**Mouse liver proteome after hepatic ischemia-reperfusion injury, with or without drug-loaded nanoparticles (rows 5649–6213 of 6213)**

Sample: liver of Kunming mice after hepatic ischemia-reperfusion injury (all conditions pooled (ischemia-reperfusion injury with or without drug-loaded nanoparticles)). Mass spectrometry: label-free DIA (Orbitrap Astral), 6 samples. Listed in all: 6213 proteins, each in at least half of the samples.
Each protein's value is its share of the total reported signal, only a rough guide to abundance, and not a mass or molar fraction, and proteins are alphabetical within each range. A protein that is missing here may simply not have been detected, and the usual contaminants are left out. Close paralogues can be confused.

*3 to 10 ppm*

| symbol | protein id |
| --- | --- |
| Aatf | Q9JKX4 |
| Abcc4 | E9Q236 |
| Abr | Q5SSL4 |
| Acsm2 | Q8K0L3 |
| Actr8 | Q8R2S9 |
| Adarb1 | Q91ZS8 |
| Adgrf5 | G5E8Q8 |
| Aftph | Q80WT5 |
| Ago3 | Q8CJF9 |
| Alkbh7 | Q9D6Z0 |
| Als2cl | Q60I26 |
| Anapc1 | P53995 |
| Anapc5 | Q8BTZ4 |
| Anapc7 | Q9WVM3 |
| Angel2 | Q8K1C0 |
| Ankrd27 | Q3UMR0 |
| Ankrd44 | B2RXR6 |
| Ano6 | Q6P9J9 |
| Ap3s2 | Q8BSZ2 |
| Aplp2 | Q06335 |
| Arhgap25 | Q8BYW1 |
| Arhgef15 | Q5FWH6 |
| Arhgef6 | Q8K4I3 |
| Arl6 | O88848 |
| Asah2 | Q9JHE3 |
| Asap2 | Q7SIG6 |
| Atf2 | P16951 |
| Atg9a | Q68FE2 |
| Atp13a3 | Q5XF89 |
| Aven | Q9D9K3 |
| Bcl10 | Q9Z0H7 |
| Bod1l | E9Q6J5 |
| Borcs7 | Q9CRC6 |
| Braf | P28028 |
| Brat1 | Q8C3R1 |
| Bud23 | Q9CY21 |
| C1qa | P98086 |
| C5ar1 | P30993 |
| Cacna2d1 | O08532 |
| Ccdc186 | Q8C9S4 |
| Ccdc97 | Q9DBT3 |
| Ccser2 | Q3UHI0 |
| Cd34 | Q64314 |
| Cdip1 | Q9DB75 |
| Cdk13 | Q69ZA1 |
| Cep170 | Q6A065 |
| Cgrrf1 | Q8BMJ7 |
| Ckmt2 | Q6P8J7 |
| Cldn2 | O88552 |
| Clock | O08785 |
| Cnn1 | Q08091 |
| Cnot4 | Q8BT14 |
| Coa5 | Q99M07 |
| Col12a1 | Q60847 |
| Col4a2 | P08122 |
| Colec11 | Q3SXB8 |
| Colec12 | Q8K4Q8 |
| Cox11 | Q6P8I6 |
| Cry1 | P97784 |
| Cry2 | Q9R194 |
| Ctbp2 | P56546 |
| Ctrb1 | Q9CR35 |
| Cyb5r4 | Q3TDX8 |
| Ddx10 | Q80Y44 |
| Ddx20 | Q9JJY4 |
| Ddx51 | Q6P9R1 |
| Ddx54 | Q8K4L0 |
| Dennd2b | Q924W7 |
| Dennd6a | Q8BH65 |
| Depdc7 | Q91WS7 |
| Dffb | O54788 |
| Dgkq | Q6P5E8 |
| Dhdds | Q99KU1 |
| Dhx40 | Q6PE54 |
| Dmap1 | Q9JI44 |
| Dmxl1 | Q6PNC0 |
| Dnajb9 | Q9QYI6 |
| Dnajc16 | Q80TN4 |
| Dnajc28 | Q8VCE1 |
| Dock5 | B2RY04 |
| Dop1a | Q8BL99 |
| Dynlt1 | P51807 |
| Ear2 | P97425 |
| Ear3 | O35290 |
| Eed | Q921E6 |
| Eef2k | O08796 |
| Efemp1 | Q8BPB5 |
| Ehbp1l1 | Q99MS7 |
| Elp6 | Q8BK75 |
| Eml1 | Q05BC3 |
| Eogt | Q8BYW9 |
| Epha2 | Q03145 |
| Faim | Q9WUD8 |
| Fam185a | Q7TPD2 |
| Fbxo38 | Q8BMI0 |
| Fez2 | Q6TYB5 |
| Fgfr1op2 | Q9CRA9 |
| Fntb | Q8K2I1 |
| Fpr1 | P33766 |
| Frmd8 | Q3UFK8 |
| Ftsj1 | Q8CBC7 |
| Galnt4 | O08832 |
| Galnt7 | Q80VA0 |
| Gas6 | Q61592 |
| Gga2 | Q6P5E6 |
| Ggt6 | Q6PDE7 |
| Gla | P51569 |
| Glt1d1 | A4FUP9 |
| Gm11437 | Q5QR91 |
| Gnb4 | P29387 |
| Gnl3l | Q6PGG6 |
| Golph3l | Q8R088 |
| Gp1bb | P56400 |
| Gpatch11 | Q3UFS4 |
| Gpbp1l1 | Q6NZP2 |
| Gpr39 | Q5U431 |
| Gtf3c6 | Q9D8P7 |
| Gtpbp10 | Q8K013 |
| H2-Eb1 | P18469 |
| Hdac3 | O88895 |
| Hgf | Q08048 |
| Homer1 | Q9Z2Y3 |
| Hpf1 | Q8CFE2 |
| Hspa12b | Q9CZJ2 |
| Iap | P03975 |
| Ifi205a | Q8CGE8 |
| Ifit2 | Q64112 |
| Ift20 | Q61025 |
| Igfbp2 | P47877 |
| Igkv9-120 | P01639 |
| Il17ra | Q60943 |
| Impdh1 | P50096 |
| Ints14 | Q8R3P6 |
| Ip6k1 | Q6PD10 |
| Ireb2 | Q811J3 |
| Irf2 | P23906 |
| Irs1 | P35569 |
| Irs2 | P81122 |
| Isg20l2 | Q3U1G5 |
| Isy1 | Q69ZQ2 |
| Itpkc | Q7TS72 |
| Jam2 | Q9JI59 |
| Jmjd6 | Q9ERI5 |
| Jmjd8 | Q3TA59 |
| Jpt1 | P97825 |
| Kbtbd2 | G3X9X1 |
| Kiaa0319l | Q8K135 |
| Kiaa0513 | Q8R0A7 |
| Kif3b | Q61771 |
| Kin | Q8K339 |
| Kptn | Q8VCX6 |
| Lamb1 | P02469 |
| Laptm4a | Q60961 |
| Lrrc41 | Q8K1C9 |
| Lsm1 | Q8VC85 |
| Luzp1 | Q8R4U7 |
| Lysmd3 | Q99LE3 |
| Man2a2 | Q8BRK9 |
| Map2k5 | Q9WVS7 |
| Map3k5 | O35099 |
| Mapkap1 | Q8BKH7 |
| Mars2 | Q499X9 |
| Mcm4 | P49717 |
| Mdc1 | Q5PSV9 |
| Med25 | Q8VCB2 |
| Mepce | Q8K3A9 |
| Mettl2 | Q8BMK1 |
| Mettl3 | Q8C3P7 |
| Mical3 | Q8CJ19 |
| Mief1 | Q8BGV8 |
| Mkln1 | O89050 |
| Mre11 | Q61216 |
| Mrm2 | Q9CPY0 |
| Msto1 | Q2YDW2 |
| Mta3 | Q924K8 |
| Mtmr6 | Q8VE11 |
| Mycbp2 | Q7TPH6 |
| Myo1f | P70248 |
| Narf | Q9CYQ7 |
| Nbr1 | P97432 |
| Ncf2 | O70145 |
| Nckap1l | Q8K1X4 |
| Ncoa2 | Q61026 |
| Ncoa3 | O09000 |
| Ndufaf5 | A2APY7 |
| Ndufaf8 | A2AMZ4 |
| Nfkb2 | Q9WTK5 |
| Nid2 | O88322 |
| Nipal1 | Q8BMW7 |
| Nipbl | Q6KCD5 |
| Nkiras2 | Q9CR56 |
| Nol8 | Q3UHX0 |
| Nos3 | P70313 |
| Nrf1 | Q9WU00 |
| Nsun6 | Q7TS68 |
| Ogfod1 | Q3U0K8 |
| Orai1 | Q8BWG9 |
| Osmr | O70458 |
| Ostm1 | Q8BGT0 |
| P01662 | P01662 |
| Pacs2 | Q3V3Q7 |
| Pals1 | Q9JLB2 |
| Pank3 | Q8R2W9 |
| Parg | O88622 |
| Patl1 | Q3TC46 |
| Pcf11 | G3X9Z4 |
| Pcsk5 | Q04592 |
| Pdlim4 | P70271 |
| Pdzd8 | B9EJ80 |
| Pi16 | Q9ET66 |
| Pias1 | O88907 |
| Pign | Q9R1S3 |
| Pikfyve | Q9Z1T6 |
| Pip5k1a | P70182 |
| Pla2g4c | Q64GA5 |
| Pld1 | Q9Z280 |
| Plxnc1 | Q9QZC2 |
| Poglut2 | Q9JHP7 |
| Polr1g | Q76KJ5 |
| Polr2m | Q6P6I6 |
| Polr3c | Q9D483 |
| Pphln1 | Q8K2H1 |
| Ppp6r2 | Q8R3Q2 |
| Prex1 | Q69ZK0 |
| Prkab2 | Q6PAM0 |
| Prkdc | P97313 |
| Psme3ip1 | Q91WE2 |
| Ptgis | O35074 |
| Ptk2b | Q9QVP9 |
| Pxdc1 | Q8JZU6 |
| Q3U6N9 | Q3U6N9 |
| Q9CWU4 | Q9CWU4 |
| Ralgapb | Q8BQZ4 |
| Rb1cc1 | Q9ESK9 |
| Rbfox2 | Q8BP71 |
| Rbm19 | Q8R3C6 |
| Rbm34 | Q8C5L7 |
| Rbsn | Q80Y56 |
| Rfesd | Q8K2P6 |
| Rftn1 | Q6A0D4 |
| Rhd | Q8CF94 |
| Ric1 | Q69ZJ7 |
| Rictor | Q6QI06 |
| Riok2 | Q9CQS5 |
| Rnaseh2b | Q80ZV0 |
| Rnd3 | P61588 |
| Rnf126 | Q91YL2 |
| Rnf31 | Q924T7 |
| Rpp25l | Q99JH1 |
| Rrp1b | Q91YK2 |
| Samd4b | Q80XS6 |
| Samd9l | Q69Z37 |
| Sap30bp | Q02614 |
| Sbf2 | E9PXF8 |
| Sdc2 | P43407 |
| Sfswap | Q3USH5 |
| Sh3bp2 | Q06649 |
| Sharpin | Q91WA6 |
| Shkbp1 | Q6P7W2 |
| Slc12a9 | Q99MR3 |
| Slc1a4 | O35874 |
| Slc25a28 | Q8R0Z5 |
| Slc25a33 | Q3TZX3 |
| Slc25a40 | Q8BGP6 |
| Slc44a3 | Q921V7 |
| Slc4a2 | P13808 |
| Slc9a9 | Q8BZ00 |
| Slpi | P97430 |
| Smarcad1 | Q04692 |
| Smcr8 | Q3UMB5 |
| Smim14 | Q91VT8 |
| Smndc1 | Q8BGT7 |
| Snrk | Q8VDU5 |
| Snx13 | Q6PHS6 |
| Snx14 | Q8BHY8 |
| Snx8 | Q8CFD4 |
| Sowahc | Q8C0J6 |
| Spats2 | Q8K1N4 |
| Specc1 | Q5SXY1 |
| Srd5a3 | Q9WUP4 |
| St3gal3 | P97325 |
| Stard3 | Q61542 |
| Stard4 | Q99JV5 |
| Stfa2 | P35174 |
| Stn1 | Q8K2X3 |
| Ston1 | Q8CDJ8 |
| Stxbp5 | Q8K400 |
| Sugp1 | Q8CH02 |
| Syt1 | P46096 |
| Sytl4 | Q9R0Q1 |
| Tab1 | Q8CF89 |
| Taf5l | Q91WQ5 |
| Tango6 | Q8C3S2 |
| Tarbp2 | P97473 |
| TCAIM | Q66JZ4 |
| Tec | P24604 |
| Tek | Q02858 |
| Tenm3 | Q9WTS6 |
| Tex10 | Q3URQ0 |
| Tfb2m | Q3TL26 |
| Thada | A8C756 |
| Themis2 | Q91YX0 |
| Timp3 | P39876 |
| Tlr2 | Q9QUN7 |
| Tmem102 | Q3UPR7 |
| Tmem129 | Q8K304 |
| Tmem222 | Q8BVA2 |
| Tmem259 | Q8CIV2 |
| Tmem30b | Q8BHG3 |
| Tmem59 | Q9QY73 |
| Tmem65 | Q4VAE3 |
| Tmod1 | P49813 |
| Tnfaip8l2 | Q9D8Y7 |
| Tnfrsf1a | P25118 |
| Tor3a | Q9ER38 |
| Tp53bp1 | P70399 |
| Tp53bp2 | Q8CG79 |
| Trappc14 | Q3UTZ3 |
| Trim65 | Q8BFW4 |
| Trmt10a | Q8C1Z8 |
| Tsc1 | Q9EP53 |
| Tsc22d4 | Q9EQN3 |
| Tsen54 | Q8C2A2 |
| Tspan7 | Q62283 |
| Ttc32 | Q9DAC7 |
| Ttc4 | Q8R3H9 |
| Ttc7b | E9Q6P5 |
| Ttpal | Q9D3D0 |
| Tut4 | B2RX14 |
| Tvp23b | Q9D8T4 |
| Ulk3 | Q3U3Q1 |
| Unk | Q8BL48 |
| Usp32 | F8VPZ3 |
| Usp34 | Q6ZQ93 |
| Usp40 | Q8BWR4 |
| Utp20 | Q5XG71 |
| Uxs1 | Q91XL3 |
| Uxt | Q9WTZ0 |
| Vcpkmt | Q8C436 |
| Vipas39 | Q8BGQ1 |
| Vps8 | Q0P5W1 |
| Wac | Q924H7 |
| Wdr41 | Q3UDP0 |
| Wdr55 | Q9CX97 |
| Wdr7 | Q920I9 |
| Wdr75 | Q3U821 |
| Wdr83 | Q9DAJ4 |
| Wtap | Q9ER69 |
| Wwp1 | Q8BZZ3 |
| Xaf1 | Q5NBU8 |
| Xk | Q9QXY7 |
| Xylt2 | Q9EPL0 |
| Ythdf1 | P59326 |
| Zfpm1 | O35615 |
| Zgpat | Q8VDM1 |
| Znf219 | Q6IQX8 |
| Znf22 | Q9ERU3 |
| Znf330 | Q922H9 |
| Znf787 | Q8BIF9 |
| Znf800 | Q0VEE6 |

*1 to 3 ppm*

| gene | accession |
| --- | --- |
| Abcb1a | P21447 |
| Ablim3 | Q69ZX8 |
| Abtb1 | Q99LJ2 |
| Ace | P09470 |
| Ace2 | Q8R0I0 |
| Adgrg7 | Q8BM96 |
| Ahr | P30561 |
| Aldh3b1 | Q80VQ0 |
| Alpl | P09242 |
| Ankib1 | Q6ZPS6 |
| Ankrd40 | Q5SUE8 |
| Apaf1 | O88879 |
| Arhgap26 | Q6ZQ82 |
| Arhgap31 | A6X8Z5 |
| Arhgef5 | E9Q7D5 |
| Arl4a | P61213 |
| Arnt | P53762 |
| Asf1a | Q9CQE6 |
| Atp13a2 | Q9CTG6 |
| B3GNT2 | Q9Z222 |
| Bmp1 | P98063 |
| Brd8 | Q8R3B7 |
| Btk | P35991 |
| Carmil1 | Q6EDY6 |
| Cav2 | Q9WVC3 |
| Ccl6 | P27784 |
| Cdh13 | Q9WTR5 |
| Cep170b | Q80U49 |
| Cetn3 | O35648 |
| Cldn12 | Q9ET43 |
| Cmip | Q9D486 |
| Coq2 | Q66JT7 |
| Coro2b | Q8BH44 |
| Ctdspl2 | Q8BG15 |
| Cttnbp2nl | Q99LJ0 |
| Dab2ip | Q3UHC7 |
| Dcaf1 | Q80TR8 |
| Dck | P43346 |
| Ddx31 | Q6NZQ2 |
| Dennd3 | A2RT67 |
| Dus1l | Q8C2P3 |
| Eef1a2 | P62631 |
| Ehmt1 | Q5DW34 |
| Ehmt2 | Q9Z148 |
| Emp2 | O88662 |
| Entpd4 | Q9DBT4 |
| Epb41l1 | Q9Z2H5 |
| Epha1 | Q60750 |
| Epn2 | Q8CHU3 |
| Fam169b | Q8CHT6 |
| Far1 | Q922J9 |
| Fbn1 | Q61554 |
| Fgd4 | Q91ZT5 |
| Fgd6 | Q69ZL1 |
| Fgr | P14234 |
| Fkbp10 | Q61576 |
| Flcn | Q8QZS3 |
| Fli1 | P26323 |
| Fnbp4 | Q6ZQ03 |
| Gba2 | Q69ZF3 |
| Gdpd1 | Q9CRY7 |
| Gfod2 | Q9CYH5 |
| Gna14 | P30677 |
| Gpatch1 | Q9DBM1 |
| Grk6 | O70293 |
| Gtf2h4 | O70422 |
| Gtpbp3 | Q923K4 |
| Heatr6 | Q6P1G0 |
| Herc2 | Q4U2R1 |
| Hmga2 | P52927 |
| Hps5 | P59438 |
| Hsd3b1 | P24815 |
| Ift22 | Q9DAI2 |
| Iglc2/Iglc3 | P01844 |
| Ipo13 | Q8K0C1 |
| Jmy | Q9QXM1 |
| Kel | Q9EQF2 |
| Klf13 | Q9JJZ6 |
| Klhl25 | Q8R2P1 |
| Lad1 | P57016 |
| Lgr4 | A2ARI4 |
| Lmbrd2 | Q8C561 |
| Lmcd1 | Q8VEE1 |
| Lrch4 | Q921G6 |
| Ltbp4 | Q8K4G1 |
| Lyrm1 | Q9CQB7 |
| Lztr1 | Q9CQ33 |
| Map3k7 | Q62073 |
| Map4k2 | Q61161 |
| Mast3 | Q3U214 |
| Maz | P56671 |
| Men1 | O88559 |
| Mettl15 | Q9DCL4 |
| Mettl17 | Q3U2U7 |
| Mgme1 | Q9CXC3 |
| Mical2 | Q8BML1 |
| Mlh1 | Q9JK91 |
| Mon1b | Q8BMQ8 |
| Mrm3 | Q5ND52 |
| Mrtfa | Q8K4J6 |
| Mto1 | Q923Z3 |
| Mtrf1 | Q8K126 |
| Mtus2 | Q3UHD3 |
| Myo19 | Q5SV80 |
| N4bp2l2 | Q8JZS6 |
| Ncdn | Q9Z0E0 |
| Ncor2 | Q9WU42 |
| Nde1 | Q9CZA6 |
| Ndel1 | Q9ERR1 |
| Nedd1 | P33215 |
| Neo1 | P97798 |
| Nlrp12 | E9Q5R7 |
| Nr2c2 | P49117 |
| Nsd3 | Q6P2L6 |
| Nsrp1 | Q5NCR9 |
| Oit3 | Q8R4V5 |
| P4ha2 | Q60716 |
| Pan2 | Q8BGF7 |
| Pbx1 | P41778 |
| Pcnt | P48725 |
| Pdk4 | O70571 |
| Pdp1 | Q3UV70 |
| Pgcka1 | Q99K99 |
| Pitpnm2 | Q6ZPQ6 |
| Pkd2 | O35245 |
| Pla2g12a | Q9EPR2 |
| Pla2r1 | Q62028 |
| Plcl2 | Q8K394 |
| Plekhg3 | Q4VAC9 |
| Polg | P54099 |
| Postn | Q62009 |
| Prrc2b | Q7TPM1 |
| Ptdss2 | Q9Z1X2 |
| Ptpn21 | Q62136 |
| Ptprg | Q05909 |
| Ramp1 | Q9WTJ5 |
| Rarres2 | Q9DD06 |
| Rassf6 | Q80UQ2 |
| Rbm12b1 | Q80YR9 |
| Rel | P15307 |
| Rgp1 | Q8BHT7 |
| Rgs10 | Q9CQE5 |
| Rif1 | Q6PR54 |
| Rnpc3 | Q3UZ01 |
| Rpap2 | Q8VC34 |
| Rpp40 | Q8R1F9 |
| Rps6ka4 | Q9Z2B9 |
| Rreb1 | Q3UH06 |
| Sec14l1 | A8Y5H7 |
| Sec61a2 | Q9JLR1 |
| Senp7 | Q8BUH8 |
| Septin6 | Q9R1T4 |
| Setd7 | Q8VHL1 |
| Sirt1 | Q923E4 |
| Slc13a3 | Q91Y63 |
| Slc25a35 | Q5SWT3 |
| Slc25a47 | Q6IS41 |
| Slc2a3 | P32037 |
| Slc41a3 | Q921R8 |
| Slc7a5 | Q9Z127 |
| Slfn5 | Q8CBA2 |
| Smad3 | Q8BUN5 |
| Sms | P97355 |
| Smyd2 | Q8R5A0 |
| Spata13 | Q5DU57 |
| Specc1l | Q2KN98 |
| Sphk1 | Q8CI15 |
| Srebf1 | Q9WTN3 |
| Stk39 | Q9Z1W9 |
| Sun1 | Q9D666 |
| Tbc1d8 | Q9Z1A9 |
| Tgfb1 | P04202 |
| Tgfbr1 | Q64729 |
| Tmem176a | Q9DCS1 |
| Tnfaip2 | Q61333 |
| Tnfaip3 | Q60769 |
| Top1mt | Q8R4U6 |
| Tpst1 | O70281 |
| Trim24 | Q64127 |
| Trit1 | Q80UN9 |
| Tsen2 | Q6P7W5 |
| Ttc5 | Q99LG4 |
| Ube3b | Q9ES34 |
| Unc13d | B2RUP2 |
| Usp12 | Q9D9M2 |
| Usp38 | Q8BW70 |
| Vill | Q91YD6 |
| Virma | A2AIV2 |
| Vldlr | P98156 |
| Vps37a | Q8CHS8 |
| Wwp2 | Q9DBH0 |
| Xpo6 | Q924Z6 |
| Zdhhc20 | Q5Y5T1 |
| Zmym3 | Q9JLM4 |
| Znf592 | Q8BHZ4 |
| Zrsr2-ps1 | Q64707 |

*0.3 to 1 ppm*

| symbol | accession |
| --- | --- |
| App | P12023 |
| Cadps2 | Q8BYR5 |
| Gpatch4 | Q3TFK5 |
| Gtf2h1 | Q9DBA9 |
| Itga7 | Q61738 |
| Kctd21 | Q3URF8 |
| Lama5 | Q61001 |
| Phf11 | A6H5X4 |
| Trpv2 | Q9WTR1 |